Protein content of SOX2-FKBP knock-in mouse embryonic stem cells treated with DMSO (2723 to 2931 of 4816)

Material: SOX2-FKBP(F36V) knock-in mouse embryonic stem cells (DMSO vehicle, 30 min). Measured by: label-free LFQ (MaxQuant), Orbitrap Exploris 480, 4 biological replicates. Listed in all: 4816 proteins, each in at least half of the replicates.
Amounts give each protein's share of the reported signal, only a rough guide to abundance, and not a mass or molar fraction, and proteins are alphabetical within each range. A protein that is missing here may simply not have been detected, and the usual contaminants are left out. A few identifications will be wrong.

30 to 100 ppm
Aaas (Aladin) [P58742]; Adissp (Adipose-secreted signaling protein) [Q9D1K7]; Aip (AH receptor-interacting protein) [O08915]; Ajm1 (Apical junction component 1 homolog) [A2AJA9]; Aldoc (Fructose-bisphosphate aldolase C) [P05063]; Apc (Adenomatous polyposis coli protein) [Q61315]; Arfgef2 (Brefeldin A-inhibited guanine nucleotide-exchange protein 2) [A2A5R2]; Ark2n (Protein ARK2N) [Q8BH50].
Arln (Sarcoplasmic/endoplasmic reticulum calcium ATPase regulator ARLN) [Q99M08]; Armc1 (Armadillo repeat-containing protein 1) [Q9D7A8]; Asah1 (Acid ceramidase) [Q9WV54]; Asph (Aspartyl/asparaginyl beta-hydroxylase) [Q8BSY0]; Atp6ap2 (Renin receptor) [Q9CYN9]; Bag1 (BAG family molecular chaperone regulator 1) [Q60739]; Brd3 (Bromodomain-containing protein 3) [Q8K2F0]; Cadm4 (Cell adhesion molecule 4) [Q8R464].
Capg (Macrophage-capping protein) [P24452]; Casc3 (Protein CASC3) [Q8K3W3]; Cdkn2aip (CDKN2A-interacting protein) [Q8BI72]; Cep135 (Centrosomal protein of 135 kDa) [Q6P5D4]; Cep41 (Centrosomal protein of 41 kDa) [Q99NF3]; Cep43 (Centrosomal protein 43) [Q66JX5]; Clcn2 (Chloride channel protein 2) [Q9R0A1]; Cnot11 (CCR4-NOT transcription complex subunit 11) [Q9CWN7].
Cnot2 (CCR4-NOT transcription complex subunit 2) [Q8C5L3]; Coa3 (Cytochrome c oxidase assembly factor 3 homolog, mitochondrial) [Q9D2R6]; Comtd1 (Catechol O-methyltransferase domain-containing protein 1) [Q8BIG7]; Coq9 (Ubiquinone biosynthesis protein COQ9, mitochondrial) [Q8K1Z0]; Crot (Peroxisomal carnitine O-octanoyltransferase) [Q9DC50]; Ctbp1 (C-terminal-binding protein 1) [O88712]; Custos (Protein CUSTOS) [Q3UY34]; Dbt (Lipoamide acyltransferase component of branched-chain alpha-keto acid dehydrogenase complex, mitochondrial) [P53395].
Dcaf8 (DDB1- and CUL4-associated factor 8) [Q8N7N5]; Dclk2 (Serine/threonine-protein kinase DCLK2) [Q6PGN3]; Dda1 (DET1- and DDB1-associated protein 1) [Q9D9Z5]; Ddx41 (Probable ATP-dependent RNA helicase DDX41) [Q91VN6]; Ddx51 (ATP-dependent RNA helicase DDX51) [Q6P9R1]; Dera (Deoxyribose-phosphate aldolase) [Q91YP3]; Dhrs4 (Dehydrogenase/reductase SDR family member 4) [Q99LB2]; Diablo (Diablo IAP-binding mitochondrial protein) [Q9JIQ3].
Dmap1 (DNA methyltransferase 1-associated protein 1) [Q9JI44]; Dmd (Dystrophin) [P11531]; Dnajc17 (DnaJ homolog subfamily C member 17) [Q91WT4]; Dock6 (Dedicator of cytokinesis protein 6) [Q8VDR9]; Dpf2 (Zinc finger protein ubi-d4) [Q61103]; Dr1 (Protein Dr1) [Q91WV0]; Dvl2 (Segment polarity protein dishevelled homolog DVL-2) [Q60838]; Ebpl (Emopamil-binding protein-like) [Q9D0P0].
Edrf1 (Erythroid differentiation-related factor 1) [Q6GQV7]; Eefsec (Selenocysteine-specific elongation factor) [Q9JHW4]; Emc1 (ER membrane protein complex subunit 1) [Q8C7X2]; Ephb4 (Ephrin type-B receptor 4) [P54761]; Epop (Elongin BC and Polycomb repressive complex 2-associated protein) [Q7TNS8]; Ercc1 (DNA excision repair protein ERCC-1) [P07903]; Eri3 (ERI1 exoribonuclease 3) [Q8C460]; Esco2 (N-acetyltransferase ESCO2) [Q8CIB9].
Exoc3 (Exocyst complex component 3) [Q6KAR6]; Exosc3 (Exosome complex component RRP40) [Q7TQK4]; Fads1 (Acyl-CoA (8-3)-desaturase) [Q920L1]; FAM120A (Constitutive coactivator of PPAR-gamma-like protein 1) [Q6A0A9]; Fbxo6 (F-box only protein 6) [Q9QZN4]; Flot2 (Flotillin-2) [Q60634]; Fnta (Protein farnesyltransferase/geranylgeranyltransferase type-1 subunit alpha) [Q61239]; Gemin2 (Gem-associated protein 2) [Q9CQQ4].
Gltp (Glycolipid transfer protein) [Q9JL62]; Gm2a (Ganglioside GM2 activator) [Q60648]; Grk2 (Beta-adrenergic receptor kinase 1) [Q99MK8]; Hddc2 (5'-deoxynucleotidase HDDC2) [Q3SXD3]; Hgs (Hepatocyte growth factor-regulated tyrosine kinase substrate) [Q99LI8]; Hibadh (3-hydroxyisobutyrate dehydrogenase, mitochondrial) [Q99L13]; Hira (Protein HIRA) [Q61666]; Hook1 (Protein Hook homolog 1) [Q8BIL5].
Hook2 (Protein Hook homolog 2) [Q7TMK6]; Ilk (Scaffold protein ILK) [O55222]; Inip (SOSS complex subunit C) [Q3TXT3]; Ints11 (Integrator complex subunit 11) [Q9CWS4]; Ints12 (Integrator complex subunit 12) [Q9D168]; Ints4 (Integrator complex subunit 4) [Q8CIM8]; Irf2bp2 (Interferon regulatory factor 2-binding protein 2) [E9Q1P8]; Ivns1abp (Influenza virus NS1A-binding protein homolog) [Q920Q8].
Jarid2 (Protein Jumonji) [Q62315]; Kat6b (Histone acetyltransferase KAT6B) [Q8BRB7]; Kdsr (3-ketodihydrosphingosine reductase) [Q6GV12]; Lama1 (Laminin subunit alpha-1) [P19137]; Lancl1 (Glutathione S-transferase LANCL1) [O89112]; Letm1 (Mitochondrial proton/calcium exchanger protein) [Q9Z2I0]; Lzic (Protein LZIC) [Q8K3C3]; Man2b1 (Lysosomal alpha-mannosidase) [O09159].
Map4k4 (Mitogen-activated protein kinase kinase kinase kinase 4) [P97820]; Mccc1 (Methylcrotonoyl-CoA carboxylase subunit alpha, mitochondrial) [Q99MR8]; Mcts1 (Malignant T-cell-amplified sequence 1) [Q9DB27]; Med4 (Mediator of RNA polymerase II transcription subunit 4) [Q9CQA5]; Mettl2 (tRNA N(3)-cytidine methyltransferase METTL2) [Q8BMK1]; Mfge8 (Lactadherin) [P21956]; Mmut (Methylmalonyl-CoA mutase, mitochondrial) [P16332]; Mphosph8 (M-phase phosphoprotein 8) [Q3TYA6].
Mrpl2 (Large ribosomal subunit protein uL2m) [Q9D773]; Mrpl27 (Large ribosomal subunit protein bL27m) [Q99N92]; Mrpl48 (Large ribosomal subunit protein mL48) [Q8JZS9]; Mrpl51 (Large ribosomal subunit protein mL51) [Q9CPY1]; Mrps15 (Small ribosomal subunit protein uS15m) [Q9DC71]; Mrps25 (Small ribosomal subunit protein mS25) [Q9D125]; Mrps7 (Small ribosomal subunit protein uS7m) [Q80X85]; Mtcl1 (Microtubule cross-linking factor 1) [Q3UHU5].
Mtmr7 (Phosphatidylinositol-3-phosphate phosphatase MTMR7) [Q9Z2C9]; Mtss1 (Protein MTSS 1) [Q8R1S4]; Mycbp (c-Myc-binding protein) [Q9EQS3]; Ncbp3 (Nuclear cap-binding protein subunit 3) [Q8BZR9]; Ncor1 (Nuclear receptor corepressor 1) [Q60974]; Ndufa10 (NADH dehydrogenase [ubiquinone] 1 alpha subcomplex subunit 10, mitochondrial) [Q99LC3]; Ndufb6 (NADH dehydrogenase [ubiquinone] 1 beta subcomplex subunit 6) [Q3UIU2]; Ndufc2 (NADH dehydrogenase [ubiquinone] 1 subunit C2) [Q9CQ54].
Ndufs5 (NADH dehydrogenase [ubiquinone] iron-sulfur protein 5) [Q99LY9]; Ndufv2 (NADH dehydrogenase [ubiquinone] flavoprotein 2, mitochondrial) [Q9D6J6]; Neurl4 (Neuralized-like protein 4) [Q5NCX5]; Nhlrc2 (NHL repeat-containing protein 2) [Q8BZW8]; Nid2 (Nidogen-2) [O88322]; Nol7 (U3 small nucleolar RNA-associated protein NOL7) [Q9D7Z3]; Nr0b1 (Nuclear receptor subfamily 0 group B member 1) [Q61066]; Nr2c2ap (Nuclear receptor 2C2-associated protein) [Q3TV70].
Nrf1 (Nuclear respiratory factor 1) [Q9WU00]; Oas1a (2'-5'-oligoadenylate synthase 1A) [P11928]; Ogfr (Opioid growth factor receptor) [Q99PG2]; Orc6 (Origin recognition complex subunit 6) [Q9WUJ8]; Osbpl8 (Oxysterol-binding protein-related protein 8) [B9EJ86]; Pals2 (Protein PALS2) [Q9JLB0]; Pdhx (Pyruvate dehydrogenase protein X component, mitochondrial) [Q8BKZ9]; Pdk3 ([Pyruvate dehydrogenase (acetyl-transferring)] kinase isozyme 3, mitochondrial) [Q922H2].
Pex11b (Peroxisomal membrane protein 11B) [Q9Z210]; Pik3c3 (Phosphatidylinositol 3-kinase catalytic subunit type 3) [Q6PF93]; Pip4k2c (Phosphatidylinositol 5-phosphate 4-kinase type-2 gamma) [Q91XU3]; Plod1 (Procollagen-lysine,2-oxoglutarate 5-dioxygenase 1) [Q9R0E2]; Plxnb2 (Plexin-B2) [B2RXS4]; Pmm1 (Phosphomannomutase 1) [O35621]; Pnpo (Pyridoxine-5'-phosphate oxidase) [Q91XF0]; Pold3 (DNA polymerase delta subunit 3) [Q9EQ28].
Polr2g (DNA-directed RNA polymerase II subunit RPB7) [P62488]; Polr3c (DNA-directed RNA polymerase III subunit RPC3) [Q9D483]; Ppme1 (Protein phosphatase methylesterase 1) [Q8BVQ5]; Ppp1r11 (E3 ubiquitin-protein ligase PPP1R11) [Q8K1L5]; Ppp4c (Serine/threonine-protein phosphatase 4 catalytic subunit) [P97470]; Psme3ip1 (PSME3-interacting protein) [Q91WE2]; Ptbp2 (Polypyrimidine tract-binding protein 2) [Q91Z31]; Pura (Transcriptional activator protein Pur-alpha) [P42669].
Pwwp3a (PWWP domain-containing DNA repair factor 3A) [Q6DID5]; Q3U6N9 (UPF0488 protein C8orf33 homolog); Qtrt2 (Queuine tRNA-ribosyltransferase accessory subunit 2) [B8ZXI1]; Rb1cc1 (RB1-inducible coiled-coil protein 1) [Q9ESK9]; Rbm12b2/Rbm12b1 (RNA-binding protein 12B-B) [Q66JV4]; Rbm5 (RNA-binding protein 5) [Q91YE7]; Riok1 (Serine/threonine-protein kinase RIO1) [Q922Q2]; Riok2 (Serine/threonine-protein kinase RIO2) [Q9CQS5].
Riok3 (Serine/threonine-protein kinase RIO3) [Q9DBU3]; Riox1 (Ribosomal oxygenase 1) [Q9JJF3]; Rraga (Ras-related GTP-binding protein A) [Q80X95]; Rtf2 (Replication termination factor 2) [Q99K95]; Sccpdh (Saccharopine dehydrogenase-like oxidoreductase) [Q8R127]; Sdf4 (45 kDa calcium-binding protein) [Q61112]; Sec16a (Protein transport protein Sec16A) [E9QAT4]; Selenos (Selenoprotein S) [Q9BCZ4].
Senp1 (Sentrin-specific protease 1) [P59110]; Sfswap (Splicing factor, suppressor of white-apricot homolog) [Q3USH5]; Sh3glb1 (Endophilin-B1) [Q9JK48]; Slc25a22 (Mitochondrial glutamate carrier 1) [Q9D6M3]; Smarcd2 (SWI/SNF-related matrix-associated actin-dependent regulator of chromatin subfamily D member 2) [Q99JR8]; Smchd1 (Structural maintenance of chromosomes flexible hinge domain-containing protein 1) [Q6P5D8]; Snap29 (Synaptosomal-associated protein 29) [Q9ERB0]; Snip1 (Smad nuclear-interacting protein 1) [Q8BIZ6].
Sptlc1 (Serine palmitoyltransferase 1) [O35704]; Syf2 (Pre-mRNA-splicing factor SYF2) [Q9D198]; Tacc2 (Transforming acidic coiled-coil-containing protein 2) [Q9JJG0]; Tacc3 (Transforming acidic coiled-coil-containing protein 3) [Q9JJ11]; Taf9 (Transcription initiation factor TFIID subunit 9) [Q8VI33]; Tbc1d10b (TBC1 domain family member 10B) [Q8BHL3]; Tbc1d13 (TBC1 domain family member 13) [Q8R3D1]; Tbcc (Tubulin-specific chaperone C) [Q8VCN9].
Tbcd (Tubulin-specific chaperone D) [Q8BYA0]; Tbl1xr1 (F-box-like/WD repeat-containing protein TBL1XR1) [Q8BHJ5]; Tdp1 (Tyrosyl-DNA phosphodiesterase 1) [Q8BJ37]; Tead1/Tead3/Tead2 (Transcriptional enhancer factor TEF-1) [P30051]; Tefm (Transcription elongation factor, mitochondrial) [Q5SSK3]; Tk1 (Thymidine kinase, cytosolic) [P04184]; Tlk1 (Serine/threonine-protein kinase tousled-like 1) [Q8C0V0]; Tmem214 (Transmembrane protein 214) [Q8BM55].
Tnks1bp1 (182 kDa tankyrase-1-binding protein) [P58871]; Tom1 (Target of Myb1 membrane trafficking protein) [O88746]; Tpd52l1 (Tumor protein D53) [O54818]; Trim6 (Tripartite motif-containing protein 6) [Q8BGE7]; Trmt6 (tRNA (adenine(58)-N(1))-methyltransferase non-catalytic subunit TRM6) [Q8CE96]; Ube2q1 (Ubiquitin-conjugating enzyme E2 Q1) [Q7TSS2]; Ube2s (Ubiquitin-conjugating enzyme E2 S) [Q921J4]; Ufd1 (Ubiquitin recognition factor in ER-associated degradation protein 1) [P70362].
Upf2 (Regulator of nonsense transcripts 2) [A2AT37]; Usp19 (Ubiquitin carboxyl-terminal hydrolase 19) [Q3UJD6]; Usp28 (Ubiquitin carboxyl-terminal hydrolase 28) [Q5I043]; Utp23 (rRNA-processing protein UTP23 homolog) [Q9CX11]; Vamp8 (Vesicle-associated membrane protein 8) [O70404]; Vcpip1 (Deubiquitinating protein VCPIP1) [Q8CDG3]; Vma12 (Vacuolar ATPase assembly protein VMA12) [Q5SYH2]; Vps13c (Intermembrane lipid transfer protein VPS13C) [Q8BX70].
Wdfy1 (WD repeat and FYVE domain-containing protein 1) [E9Q4P1]; Yes1 (Tyrosine-protein kinase Yes) [Q04736]; Yif1b (Protein YIF1B) [Q9CX30]; Zbtb8os (Protein archease) [Q505B7]; Zfand1 (AN1-type zinc finger protein 1) [Q8BFR6]; Zmpste24 (CAAX prenyl protease 1 homolog) [Q80W54]; Znf428 (Zinc finger protein 428) [Q8C1M2]; Znf771 (Zinc finger protein 771) [Q8BJ90].
Zscan10 (Zinc finger and SCAN domain-containing protein 10) [Q3URR7].